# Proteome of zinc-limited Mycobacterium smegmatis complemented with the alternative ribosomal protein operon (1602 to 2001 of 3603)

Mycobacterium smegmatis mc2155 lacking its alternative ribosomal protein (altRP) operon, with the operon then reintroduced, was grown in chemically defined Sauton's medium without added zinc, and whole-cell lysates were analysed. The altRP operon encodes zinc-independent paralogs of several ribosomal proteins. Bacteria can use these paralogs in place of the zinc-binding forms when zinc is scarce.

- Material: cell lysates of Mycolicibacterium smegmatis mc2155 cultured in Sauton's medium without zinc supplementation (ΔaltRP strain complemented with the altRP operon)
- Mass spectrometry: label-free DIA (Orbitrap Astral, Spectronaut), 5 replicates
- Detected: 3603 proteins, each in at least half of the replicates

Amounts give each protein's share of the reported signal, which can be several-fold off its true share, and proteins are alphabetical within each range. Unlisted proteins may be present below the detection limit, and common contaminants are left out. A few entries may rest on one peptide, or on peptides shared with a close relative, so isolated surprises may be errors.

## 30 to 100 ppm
Gene,Protein id,Protein name
aroK,A0QWR0,Shikimate kinase
atpF,A0R204,ATP synthase subunit b
atzF,A0QUF4,Allophanate hydrolase
azoR,A0QXP9,FMN dependent NADH:quinone oxidoreductase
bioB,A0QX70,Biotin synthase
cdd,A0QT11,Cytidine deaminase
clpS,A0R1X7,ATP-dependent Clp protease adapter protein ClpS
cpfC,A0QX29,Coproporphyrin III ferrochelatase
crgA,A0QNF8,Cell division protein CrgA
ctaD,A0R0M4,Cytochrome c oxidase subunit 1
cwsA,A0QNF5,Cell wall synthesis protein CwsA
cynS,A0R365,Cyanate hydratase
cynT,A0R566,Carbonic anhydrase
cysH,A0R0W2,Adenosine 5'-phosphosulfate reductase
def,A0QQP8,Peptide deformylase
dxr,A0QVH7,1-deoxy-D-xylulose 5-phosphate reductoisomerase
dxs,A0QW19,1-deoxy-D-xylulose-5-phosphate synthase
ectC,A0QZ51,L-ectoine synthase
ehuA,A0R376,"Ectoine/hydroxyectoine ABC transporter, ATP-binding protein"
ftsE,A0QU61,Cell division ATP-binding protein FtsE
galK,A0QYK6,Galactokinase
glnD,A0QV29,Bifunctional uridylyltransferase/uridylyl-removing enzyme
gtf1,A0QPG4,Glycosyl transferase
hemA,A0QR17,Glutamyl-tRNA reductase
hutH,A0QRN7,Histidine ammonia-lyase
iolG,A0R191,Inositol 2-dehydrogenase
lexA,A0QVY5,LexA repressor
lgt,A0QX98,Phosphatidylglycerol--prolipoprotein diacylglyceryl transferase
ligC,A0R5T2,DNA ligase C1
lipA,A0R075,Lipoyl synthase
lppH,A0R129,Conserved lipoprotein lpph
lys1,A0R5U1,Saccharopine dehydrogenase
malQ,A0QYI8,4-alpha-glucanotransferase
menG,A0QRH1,Demethylmenaquinone methyltransferase
metXA,A0QSZ0,Homoserine O-acetyltransferase
mmsB,A0QSJ0,3-hydroxyisobutyrate dehydrogenase
mnmA,A0QUW3,tRNA-specific 2-thiouridylase MnmA
mobA,A0R169,Probable molybdenum cofactor guanylyltransferase
mps2,Q3L891,Linear gramicidin synthetase subunit D
mqo,A0QVL2,Probable malate:quinone oxidoreductase
mraZ,A0R025,Transcriptional regulator MraZ
mshA,A0QQZ8,D-inositol 3-phosphate glycosyltransferase
MSMEG_0053,A0QNI4,CobQ/CobB/MinD/ParA nucleotide binding domain-containing protein
MSMEG_0058,A0QNI8,Secretion protein EspD
MSMEG_0071,A0QNK1,ESX-1 secretion-associated protein EspK
MSMEG_0074,A0QNK2,"IS1549, transposase"
MSMEG_0081,A0QNK9,DNA-binding protein
MSMEG_0087,A0QNL5,Glucitol operon repressor
MSMEG_0089,A0QNL7,Chromosome condensation protein
MSMEG_0092,A0QNM0,Probable transcriptional regulatory protein
MSMEG_0101,A0QNM8,Lipid/polyisoprenoid-binding YceI-like domain-containing protein
MSMEG_0128,A0QNQ6,Thioesterase superfamily protein
MSMEG_0184,A0QNW1,Transferase
MSMEG_0209,A0QNY6,Ribonuclease inhibitor
MSMEG_0211,A0QNY8,UvrABC system protein A
MSMEG_0221,A0QNZ8,Secreted protein
MSMEG_0222,A0QNZ9,DUF2786 domain-containing protein
MSMEG_0242,A0QP19,Haemophore haem-binding domain-containing protein
MSMEG_0244,A0QP21,Two component response transcriptional regulatory protein prra
MSMEG_0268,A0QP45,"Transcriptional regulator, GntR family protein"
MSMEG_0306,A0QP83,Arylamine N-acetyltransferase
MSMEG_0321,A0QP97,Transcriptional regulator
MSMEG_0362,A0QPD7,Amidohydrolase 2
MSMEG_0363,A0QPD8,TetR-family protein regulatory protein
MSMEG_0392,A0QPG7,Glycosyl transferase
MSMEG_0445,A0QPM0,Amidohydrolase family protein
MSMEG_0455,A0QPN0,Aldehyde dehydrogenase
MSMEG_0460,A0QPN5,Alpha/beta hydrolase fold
MSMEG_0532,A0QPV5,"Transcriptional regulator, TetR family protein"
MSMEG_0551,A0QPX4,"ABC nitrate/sulfonate/bicarbonate transporter, ATPase subunit"
MSMEG_0564,A0QPY7,Xanthine/uracil permease
MSMEG_0594,A0QQ17,Iron-sulfur cluster binding protein
MSMEG_0625,A0QQ49,cutinase
MSMEG_0633,A0QQ56,PAP2 superfamily protein
MSMEG_0636,A0QQ58,SnoaL-like domain-containing protein
MSMEG_0642,A0QQ64,Hypothetical ABC transporter permease protein YliD
MSMEG_0690,A0QQB0,Iron-sulfur cluster-binding protein
MSMEG_0737,A0QQF5,Dehydrogenase
MSMEG_0738,A0QQF6,Uncharacterized protein
MSMEG_0739,A0QQF7,Spou rRNA methylase family protein
MSMEG_0754,A0QQH2,DUF3151 domain-containing protein
MSMEG_0767,A0QQI5,Lumazine-binding protein
MSMEG_0782,A0QQJ9,Aminotransferase class-III
MSMEG_0814,A0QQN1,Membrane protein
MSMEG_0823,A0QQN9,Septum formation-related domain-containing protein
MSMEG_0866,A0QQT2,DNA or RNA helicase of superfamily protein II
MSMEG_0876,A0QQU2,Short chain dehydrogenase
MSMEG_0929,A0QQZ4,ErfK/YbiS/YcfS/YnhG family protein
MSMEG_0940,A0QR05,Transmembrane protein
MSMEG_0944,A0QR09,"DNA binding domain, excisionase family protein"
MSMEG_0976,A0QR40,Secreted protein
MSMEG_0977,A0QR41,DUF4229 domain-containing protein
MSMEG_0978,A0QR42,"Aminotransferase, class V superfamily protein"
MSMEG_0987,A0QR51,Transmembrane protein
MSMEG_1006,A0QR69,Aminoglycoside phosphotransferase
MSMEG_1008,A0QR71,2-isopropylmalate synthase LeuA allosteric (dimerisation) domain-containing protein
MSMEG_1011,A0QR74,Short chain dehydrogenase
MSMEG_1027,A0QR88,Luciferase-like domain-containing protein
MSMEG_1050,A0QRA9,SAM-dependent methyltransferase
MSMEG_1055,A0QRB4,Hexapeptide transferase family protein
MSMEG_1061,A0QRB9,Phosphohydrolase
MSMEG_1098,A0QRF5,Acyl-CoA synthase
MSMEG_1188,A0QRP2,FHA domain-containing protein
MSMEG_1191,A0QRP5,DUF5652 domain-containing protein
MSMEG_1204,A0QRQ7,3-oxoacyl-[acyl-carrier-protein] synthase 2
MSMEG_1210,A0QRR4,HTH OST-type domain-containing protein
MSMEG_1216,A0QRS0,ABC-type transport system periplasmic substrate-binding protein
MSMEG_1226,A0QRT0,Sulfatase-modifying factor 1
MSMEG_1243,A0QRU6,DUF4007 domain-containing protein
MSMEG_1279,A0QRY1,Uncharacterized protein MSMEG_1279/MSMEI_1241
MSMEG_1280,A0QRY2,Hypothetical cytosolic protein
MSMEG_1282,A0QRY4,Hypothetical cytosolic protein
MSMEG_1301,A0QS03,NanT3
MSMEG_1317,A0QS19,Transcriptional regulator
MSMEG_1350,A0QS49,Cyclopropane-fatty-acyl-phospholipid synthase 1
MSMEG_1351,A0QS50,Cyclopropane-fatty-acyl-phospholipid synthase 1
MSMEG_1366,A0QS64,"ABC transporter, ATP-binding protein"
MSMEG_1376,A0QS74,Xylulose kinase
MSMEG_1387,A0QS85,Acyl-CoA dehydrogenase
MSMEG_1397,A0QS95,"Transcriptional regulator, TetR family protein"
MSMEG_1410,A0QSA5,Carveol dehydrogenase
MSMEG_1430,A0QSC4,"Transcriptional regulator, TetR family protein"
MSMEG_1479,A0QSH3,Putative S-adenosyl-L-methionine-dependent methyltransferase MSMEG_1479/MSMEI_1443
MSMEG_1506,A0QSK0,"Transcriptional regulator, TetR family protein"
MSMEG_1517,A0QSL1,"Spfh domain/band 7 family protein, putative"
MSMEG_1543,A0QSN7,Eptc-inducible aldehyde dehydrogenase
MSMEG_1546,A0QSP0,Coenzyme B12-dependent glycerol dehydrogenase small subunit
MSMEG_1566,A0QSQ7,Oxidoreductase
MSMEG_1604,A0QSU5,FAD dependent oxidoreductase
MSMEG_1608,A0QSU9,Glycosyl transferase
MSMEG_1636,A0QSX5,Putative tRNA (cytidine(34)-2'-O)-methyltransferase
MSMEG_1682,A0QT20,Flavin-containing monooxygenase FMO
MSMEG_1703,A0QT41,Amidohydrolase
MSMEG_1745,A0QT79,Transcriptional regulator
MSMEG_1763,A0QT97,Leucine-responsive regulatory protein
MSMEG_1773,A0QTA7,Iron-containing redox enzyme family protein
MSMEG_1812,A0QTE6,Acetyl-/propionyl-coenzyme A carboxylase AccE5
MSMEG_1818,A0QTF0,Bacterial membrane flanked domain protein
MSMEG_1832,A0QTG4,Exonuclease
MSMEG_1882,A0QTL0,Diacylglycerol O-acyltransferase
MSMEG_1921,A0QTP9,UPF0225 protein MSMEG_1921
MSMEG_1924,A0QTQ2,N-acetyltransferase Ats1
MSMEG_1958,A0QTT6,endopeptidase La
MSMEG_1966,A0QTU3,SnoaL-like domain-containing protein
MSMEG_1967,A0QTU4,TetR-family protein transcriptional regulator
MSMEG_1980,A0QTV6,Monooxygenase
MSMEG_1982,A0QTV8,Acyl-CoA synthase
MSMEG_1986,A0QTW2,D-malate dehydrogenase (decarboxylating)
MSMEG_1992,A0QTW8,L-carnitine dehydratase/bile acid-inducible protein F
MSMEG_1999,A0QTX5,Uncharacterized protein
MSMEG_2030,A0QU04,"Transcriptional regulator, TetR family protein"
MSMEG_2032,A0QU06,Pyridoxal phosphate homeostasis protein
MSMEG_2045,A0QU18,Monoxygenase
MSMEG_2066,A0QU39,SnoaL-like domain-containing protein
MSMEG_2067,A0QU40,Methyltransferase type 12
MSMEG_2072,A0QU45,3-hydroxy-3-methylglutaryl-CoA lyase
MSMEG_2112,A0QU82,Secreted protein
MSMEG_2156,A0QUC3,NmrA-like domain-containing protein
MSMEG_2164,A0QUD0,"Transcriptional regulator, putative"
MSMEG_2197,A0QUG2,FAD-dependent oxidoreductase 2 FAD binding domain-containing protein
MSMEG_2204,A0QUH0,Carveol dehydrogenase ((+)-trans-carveol dehydrogenase)
MSMEG_2251,A0QUL5,Nitrate/nitrite response regulator protein
MSMEG_2252,A0QUL6,Flavin-type hydroxylase
MSMEG_2361,A0QUW6,Phosphoribosylglycinamide formyltransferase
MSMEG_2363,A0QUW8,Amino acid-binding ACT
MSMEG_2369,A0QUX3,LppZ protein
MSMEG_2377,A0QUY1,P49 protein
MSMEG_2406,A0QV08,"Transcriptional regulator, TetR family protein, putative"
MSMEG_2431,A0QV33,Amidohydrolase 3
MSMEG_2444,A0QV46,Dienelactone hydrolase family protein
MSMEG_2458,A0QV60,SsuA/THI5-like domain-containing protein
MSMEG_2470,A0QV71,Acyl-CoA thioesterase
MSMEG_2511,A0QVB1,Siderophore utilization protein
MSMEG_2521,A0QVC0,amidase
MSMEG_2536,A0QVD5,3-oxoacyl-[acyl-carrier-protein] reductase
MSMEG_2556,A0QVF5,Beta-glucosidase
MSMEG_2606,A0QVK5,ArsR-family protein transcriptional regulator
MSMEG_2612,A0QVL1,Serine aminopeptidase S33 domain-containing protein
MSMEG_2614,A0QVL3,ElaA protein
MSMEG_2622,A0QVM1,Conserved hypothetical alanine rich protein
MSMEG_2651,A0QVQ0,Alkanesulfonate monooxygenase family protein
MSMEG_2679,A0QVS6,Winged helix-turn-helix domain-containing protein
MSMEG_2699,A0QVU6,Erythromycin biosynthesis protein CIII-like C-terminal domain-containing protein
MSMEG_2733,A0QVX8,Uncharacterized protein
MSMEG_2756,A0QVZ9,DUF7455 domain-containing protein
MSMEG_2779,A0QW22,DUF3000 domain-containing protein
MSMEG_2786,A0QW29,"Hydrolase, alpha/beta fold family protein"
MSMEG_2792,A0QW35,Clp amino terminal domain protein
MSMEG_2793,A0QW36,histidine kinase
MSMEG_2811,A0QW54,Hydride transferase 1
MSMEG_2868,A0QWA0,"Transcriptional regulator, PadR family protein"
MSMEG_2883,A0QWB5,Feruloyl-CoA synthetase
MSMEG_2932,A0QWG3,HIT family protein hydrolase
MSMEG_2936,A0QWG7,"Hydrolase, nudix family protein"
MSMEG_2989,A0QWL9,LacI family protein transcriptional regulator
MSMEG_3017,A0QWP7,Uncharacterized protein
MSMEG_3041,A0QWR9,Thiopurine S-methyltransferase (Tpmt) superfamily protein
MSMEG_3056,A0QWT4,ABC transporter ATP-binding protein
MSMEG_3057,A0QWT5,"ABC-type metal ion transport system, permease component"
MSMEG_3095,A0QWX3,D-ribose-binding periplasmic protein
MSMEG_3107,A0QWY4,O-ureido-D-serine cyclo-ligase
MSMEG_3111,A0QWY8,"Extracellular solute-binding protein, family protein 1"
MSMEG_3112,A0QWY9,Estradiol 17-beta-dehydrogenase 8
MSMEG_3132,A0QX09,DNA-binding protein
MSMEG_3142,A0QX19,HTH-type transcriptional repressor AcnR
MSMEG_3175,A0QX52,Pseudouridine synthase
MSMEG_3191,A0QX67,2'-5' RNA ligase family protein
MSMEG_3244,A0QXB8,Uncharacterized protein
MSMEG_3249,A0QXC2,"Branched-chain amino acid ABC transporter, permease protein"
MSMEG_3261,A0QXD4,Thioesterase-like superfamily protein
MSMEG_3264,A0QXD7,Transcriptional regulator
MSMEG_3280,A0QXF3,Polyamine-binding lipoprotein
MSMEG_3319,A0QXJ0,Repressor protein
MSMEG_3336,A0QXK5,Hydrolase
MSMEG_3359,A0QXM8,"Cis-3-chloroacrylic acid dehalogenase, putative"
MSMEG_3380,A0QXP8,"Pyridoxamine 5'-phosphate oxidase-related, FMN-binding"
MSMEG_3385,A0QXQ3,SnoaL-like domain-containing protein
MSMEG_3396,A0QXR4,"Transcriptional regulator, IclR family protein"
MSMEG_3424,A0QXU0,S-adenosyl-L-methionine-dependent methyltransferase
MSMEG_3435,A0QXV1,ParD-like antitoxin of type II toxin-antitoxin system
MSMEG_3442,A0QXV8,Cyclohexadienyl dehydratase
MSMEG_3467,A0QXY4,RNA-binding protein
MSMEG_3468,A0QXY3,AMP-binding enzyme
MSMEG_3472,A0QXY8,Uracil phosphoribosyltransferase
MSMEG_3480,A0QXZ6,Streptomycin 6-kinase (Streptidine kinase) (Streptomycin6-phosphotransferase) (APH(6))
MSMEG_3515,A0QY31,3-alpha-(Or 20-beta)-hydroxysteroid dehydrogenase
MSMEG_3538,A0QY53,Cyclopropane-fatty-acyl-phospholipid synthase 1
MSMEG_3542,A0QY56,Uncharacterized protein
MSMEG_3575,A0QY90,"Cytidine/deoxycytidylate deaminase, zinc-binding region"
MSMEG_3580,A0QY95,Antigen 85-C
MSMEG_3609,A0QYC5,Hydride transferase 1
MSMEG_3674,A0QYI9,PASTA domain-containing protein
MSMEG_3684,A0QYJ9,Nuclear transport factor 2 (NTF2) domain family protein
MSMEG_3751,A0QYR0,Hemolysin A
MSMEG_3752,A0QYR1,Uncharacterized protein
MSMEG_3799,A0QYV4,Uncharacterized protein
MSMEG_3804,A0QYV9,Phage shock protein A (IM30)
MSMEG_3914,A0QZ65,Beta-lactamase
MSMEG_3958,A0QZA9,Bleomycin resistance protein
MSMEG_3959,A0QZB0,Transcriptional regulator
MSMEG_3962,A0QZB3,Lactate 2-monooxygenase
MSMEG_3980,A0QZC9,"Transcriptional regulator, GntR family protein"
MSMEG_4003,A0QZF1,DUF4380 domain-containing protein
MSMEG_4018,A0QZG6,Nucleotidyltransferase domain protein
MSMEG_4025,A0QZH3,"Transcriptional regulator, LysR family protein"
MSMEG_4030,A0QZH8,DUF417 family protein
MSMEG_4038,A0QZI6,Vanillin dehydrogenase
MSMEG_4039,A0QZI7,Aryl-alcohol dehydrogenase
MSMEG_4043,A0QZJ1,Amidohydrolase 2
MSMEG_4123,A0QZR7,3-hydroxyisobutyrate dehydrogenase
MSMEG_4128,A0QZS2,Methyltransferase type 12 domain-containing protein
MSMEG_4176,A0QZW8,Activator of Hsp90 ATPase homologue 1/2-like C-terminal domain-containing protein
MSMEG_4186,A0QZX7,PAC2 family protein
MSMEG_4191,A0QZY2,Phosphatidylinositol kinase
MSMEG_4237,A0R026,Probable conserved transmembrane protein
MSMEG_4250,A0R039,Membrane transport ATPase
MSMEG_4347,A0R0D4,SAM dependent carboxyl methyltransferase
MSMEG_4348,A0R0D5,acetolactate synthase
MSMEG_4368,A0R0F6,"Regulatory protein, FmdB family protein"
MSMEG_4450,A0R0N6,cutinase
MSMEG_4470,A0R0Q5,ABC transporter
MSMEG_4488,A0R0S2,"Hydrolase, nudix family protein"
MSMEG_4516,A0R0V0,"2,3-dihydroxybenzoate-AMP ligase"
MSMEG_4538,A0R0X2,cysteine desulfurase
MSMEG_4560,A0R0Z3,Periplasmic binding protein
MSMEG_4563,A0R0Z5,Puromycin N-acetyltransferase
MSMEG_4583,A0R114,ATPase associated with various cellular activities
MSMEG_4589,A0R120,Rhodanese domain protein/cystathionine beta-lyase
MSMEG_4618,A0R144,Isochorismatase family protein
MSMEG_4628,A0R154,Integral membrane protein
MSMEG_4663,A0R188,Protein IolB
MSMEG_4685,A0R1A9,Oxidoreductase
MSMEG_4696,A0R1B9,Alpha-amylase family protein
MSMEG_4704,A0R1C7,Acyltransferase family protein
MSMEG_4707,A0R1C9,Non-heme bromoperoxidase BPO-A2
MSMEG_4716,A0R1D8,biotin carboxylase
MSMEG_4717,A0R1D9,Carboxyl transferase domain protein
MSMEG_4966,A0R229,CalU12 protein
MSMEG_4998,A0R262,"Hydrolase, alpha/beta fold family protein"
MSMEG_5027,A0R290,Glyoxalase family protein
MSMEG_5030,A0R292,Deazaflavin-dependent nitroreductase family protein
MSMEG_5032,A0R295,Transcriptional regulator
MSMEG_5045,A0R2A7,D-2-hydroxyglutarate dehydrogenase
MSMEG_5057,A0R2B9,Suppressor of fused-like domain-containing protein
MSMEG_5060,A0R2C2,"ABC transporter, permease protein SugA"
MSMEG_5062,A0R2C4,General stress protein 17M-like domain-containing protein
MSMEG_5065,A0R2C7,Mg/Co/Ni transporter MgtE
MSMEG_5083,A0R2E5,DivIVA domain-containing protein
MSMEG_5148,A0R2K6,8-oxo-dGTP diphosphatase
MSMEG_5159,A0R2L7,"DNA-binding response regulator, putative"
MSMEG_5182,A0R2P0,2-Nitropropane dioxygenase
MSMEG_5221,A0R2S9,[ribosomal protein uS5]-alanine N-acetyltransferase
MSMEG_5238,A0R2U6,DUF4245 domain-containing protein
MSMEG_5244,A0R2V2,Two component transcriptional regulatory protein devr
MSMEG_5259,A0R2W7,DUF255 domain-containing protein
MSMEG_5262,A0R2X0,DUF4307 domain-containing protein
MSMEG_5265,A0R2X3,Cystathionine gamma-synthase
MSMEG_5279,A0R2Y7,Rhodanese domain-containing protein
MSMEG_5310,A0R318,SAM-dependent methyltransferase
MSMEG_5330,A0R338,Glutamine--fructose-6-phosphate aminotransferase [isomerizing]
MSMEG_5342,A0R348,DUF8129 domain-containing protein
MSMEG_5343,A0R349,PAS domain S-box/diguanylate cyclase (GGDEF) domain-containing protein
MSMEG_5429,A0R3D0,LpqT protein
MSMEG_5457,A0R3F8,Shikimate 5-dehydrogenase
MSMEG_5472,A0R3H2,5-formyltetrahydrofolate cyclo-ligase
MSMEG_5477,A0R3H7,2-hydroxy-3-oxopropionate reductase
MSMEG_5479,A0R3H9,Type I antifreeze protein
MSMEG_5484,A0R3I4,Uncharacterized protein
MSMEG_5544,A0R3P3,"Oxidoreductase, short chain dehydrogenase/reductase family protein"
MSMEG_5545,A0R3P4,DNA-(apurinic or apyrimidinic site) lyase
MSMEG_5568,A0R3R5,Clavaldehyde dehydrogenase
MSMEG_5614,A0R3W1,3-keto-5-aminohexanoate cleavage enzyme
MSMEG_5659,A0R404,"ABC transporter, ATP-binding protein"
MSMEG_5671,A0R416,YbaK/prolyl-tRNA synthetase associated region
MSMEG_5711,A0R456,"Oxidoreductase, short chain dehydrogenase/reductase family protein"
MSMEG_5712,A0R458,LysR-family protein transcriptional regulator
MSMEG_5784,A0R4C4,Transcriptional regulatory protein
MSMEG_5786,A0R4C6,Thiredoxin
MSMEG_5804,A0R4E4,Uncharacterized protein
MSMEG_5849,A0R4I7,RelA/SpoT domain-containing protein
MSMEG_5893,A0R4N1,Mammalian cell entry protein
MSMEG_5931,A0R4R9,Short chain dehydrogenase
MSMEG_6001,A0R4Y9,Enoyl-CoA hydratase
MSMEG_6014,A0R500,Acyl-CoA dehydrogenase
MSMEG_6044,A0R530,HTH-type transcriptional regulator MSMEG_6044/MSMEI_5883
MSMEG_6047,A0R533,"Cation ABC transporter, periplasmic cation-binding protein, putative"
MSMEG_6069,A0R553,CobW/P47K C-domain protein
MSMEG_6086,A0R569,Antibiotic biosynthesis monooxygenase domain protein
MSMEG_6095,A0R578,D-amino acid deaminase
MSMEG_6100,A0R583,Secreted protein
MSMEG_6134,A0R5B7,NADP-dependent fatty aldehyde dehydrogenase
MSMEG_6135,A0R5B8,Uncharacterized protein
MSMEG_6173,A0R5F5,Morphological differentiation-associated protein
MSMEG_6185,A0R5G7,NTP pyrophosphohydrolase
MSMEG_6186,A0R5G8,Thioredoxin domain-containing protein
MSMEG_6194,A0R5H7,beta-lactamase
MSMEG_6201,A0R5I3,Transglycosylase
MSMEG_6209,A0R5J0,Uncharacterized protein
MSMEG_6220,A0R5K1,Lipoprotein
MSMEG_6258,A0R5N9,Nitroreductase family protein
MSMEG_6292,A0R5S2,Transcription elongation factor GreA
MSMEG_6319,A0R5U8,"Penicillin-binding protein, transpeptidase"
MSMEG_6343,A0R5X3,Phosphoesterase
MSMEG_6366,A0R5Z1,"O-antigen export system, ATP-binding protein"
MSMEG_6373,A0R5Z8,3-keto-5-aminohexanoate cleavage enzyme
MSMEG_6387,A0R612,Probable arabinosyltransferase A
MSMEG_6389,A0R614,Probable arabinosyltransferase A
MSMEG_6394,A0R619,Carboxylesterase Culp6 homolog
MSMEG_6399,A0R624,Antigen 85-C
MSMEG_6423,A0R648,Glycerophosphoryl diester phosphodiesterase family protein
MSMEG_6458,A0R683,"Glutamate synthase, small subunit"
MSMEG_6459,A0R684,Ferredoxin-dependent glutamate synthase 1
MSMEG_6476,A0R6A1,Large secreted protein
MSMEG_6478,A0R6A3,Cytochrome P450 135B1
MSMEG_6479,A0R6A5,Transcriptional regulator
MSMEG_6486,A0R6B1,"Oxidoreductase, FAD/FMN-binding"
MSMEG_6558,A0R6I1,Enoyl-CoA hydratase
MSMEG_6575,A0R6J9,Beta-lactamase
MSMEG_6601,A0R6M4,Protein kinase
MSMEG_6603,A0R6M6,NADH:flavin oxidoreductase/nadh oxidase
MSMEG_6605,A0R6M7,Transcriptional regulatory protein
MSMEG_6628,A0R6P9,"Transcriptional regulator, TetR family protein"
MSMEG_6639,A0R6R0,"Transcriptional regulator, GntR family protein, putative"
MSMEG_6687,A0R6V7,"Aldehyde dehydrogenase, thermostable"
MSMEG_6690,A0R6W0,Glutamine amidotransferase class-I
MSMEG_6692,A0R6W2,Glutamine-binding periplasmic protein
MSMEG_6780,A0R750,Phenazine biosynthesis protein PhzF
MSMEG_6801,A0R770,"Kinase, pfkB family protein"
MSMEG_6848,A0R7B4,Oxidoreductase
MSMEG_6914,A0R7H3,Mannosylglycerate hydrolase MGH1-like glycoside hydrolase domain-containing protein
MSMEG_6927,A0R7I3,MutT/nudix family protein
mtrA,A0QTK2,DNA-binding response regulator MtrA
murB,A0QQZ3,UDP-N-acetylenolpyruvoylglucosamine reductase
nadD,A0R112,Probable nicotinate-nucleotide adenylyltransferase
nagA,A0QU89,N-acetylglucosamine-6-phosphate deacetylase
nei2,A0QT90,DNA-(apurinic or apyrimidinic site) lyase Nei2
nth,A0R5G9,Endonuclease III
phoP,A0R4L1,DNA-binding response regulator PhoP
pknB,A0QNG1,Serine/threonine-protein kinase PknB
pntB,A0QNN7,NAD(P) transhydrogenase subunit beta
pstB,A0R4C0,Phosphate import ATP-binding protein PstB
rbsK,A0R116,Ribokinase
ribF,A0QVQ2,Riboflavin biosynthesis protein
rsmH,A0R024,Ribosomal RNA small subunit methyltransferase H
saeC,A0QNH6,Putative ESX-1 scaffolding and assembly protein SaeC
scpA,A0QYQ3,Segregation and condensation protein A
secY,A0QSH7,Protein translocase subunit SecY
sir2,A0R2N3,NAD-dependent protein deacylase Sir2
sthA,A0QVZ1,NAD(P)(+) transhydrogenase (Si-specific)
tgt,A0R5U3,Queuine tRNA-ribosyltransferase
thiC,A0QQP2,Phosphomethylpyrimidine synthase
thiL,A0QV00,Thiamine-monophosphate kinase
treZ,A0QX61,Malto-oligosyltrehalose trehalohydrolase
tylF,A0QPG3,Macrocin-O-methyltransferase
uvrC,A0QWV6,UvrABC system protein C
vapC,A0QRY6,Ribonuclease VapC
vgb,A0R1Y1,Virginiamycin B lyase
xfp,A0QYC6,Probable phosphoketolase
xseB,A0R2T5,Exodeoxyribonuclease 7 small subunit
ybeY,A0R0T0,Endoribonuclease YbeY